## Putative mediator of RNA polymerase II transcription subunit 37c (ZEAMMB73_Zm00001d042922) in Zea mays

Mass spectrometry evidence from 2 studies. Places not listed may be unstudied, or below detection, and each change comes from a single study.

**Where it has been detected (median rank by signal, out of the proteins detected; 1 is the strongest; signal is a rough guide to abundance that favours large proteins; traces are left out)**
embryo	#90 of 1700 (1 study)
callus	#190 of 1400 (1 study)

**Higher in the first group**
water stress vs well-watered [leaves of drought-tolerant popcorn inbred line L71 (Zea mays var. everta)]: 2.4× (n=3)